# Basal-body rod modification protein FlgD (flgD) in Escherichia coli

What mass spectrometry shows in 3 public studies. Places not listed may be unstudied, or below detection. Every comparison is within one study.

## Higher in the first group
  90 min outgrowth vs stationary phase (0 min) [Escherichia coli K-12 cells growing in LB]: quantified only in 90 min (n=2)

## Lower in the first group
  carbon starvation (4 h in M9 salts without carbon) vs exponential growth in LB [Escherichia coli K-12 cultures grown in LB]: 40-fold (n=2)
  tolC ybjP double deletion vs wild type, exponential phase [Escherichia coli BW25113 cells grown in Mueller Hinton broth, exponential phase]: quantified only in WT exponential (n=3)